Schizosaccharomyces pombe Serine/threonine-protein kinase ssp1 (ssp1)

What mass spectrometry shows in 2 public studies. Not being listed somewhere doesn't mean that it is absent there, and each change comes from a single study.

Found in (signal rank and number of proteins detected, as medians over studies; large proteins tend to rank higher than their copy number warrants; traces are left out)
cultured cells [rank 2200 of 3600 (1 study)]

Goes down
Schizosaccharomyces pombe whole-cell lysates; phosphate-free medium for 12 h vs before starvation: 1.4×
Schizosaccharomyces pombe whole-cell lysates; phosphate-free medium for 24 h vs before starvation: 1.5×